Equus caballus DDX1 (ATP-dependent RNA helicase)

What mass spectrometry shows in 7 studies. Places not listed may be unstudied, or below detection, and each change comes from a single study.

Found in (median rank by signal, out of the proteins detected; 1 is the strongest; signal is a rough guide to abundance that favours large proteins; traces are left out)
endometrium  rank 270 of 2000 (1 study)
right ventricle  rank 650 of 4600 (1 study)
myofibroblasts  rank 820 of 3200 (1 study)
articular cartilage  rank 800 of 3000 (1 study)
left atrium  rank 920 of 3800 (2 studies, 600 to 1300)
left ventricle  rank 950 of 3600 (2 studies, 590 to 1300)
right atrium  rank 990 of 3900 (2 studies, 610 to 1400)
dental pulp  rank 590 of 880 (1 study)
common digital extensor tendon  rank 1300 of 3800 (1 study)
deep digital flexor tendon  rank 1300 of 3900 (1 study)
superficial digital flexor tendon  rank 1500 of 4600 (1 study)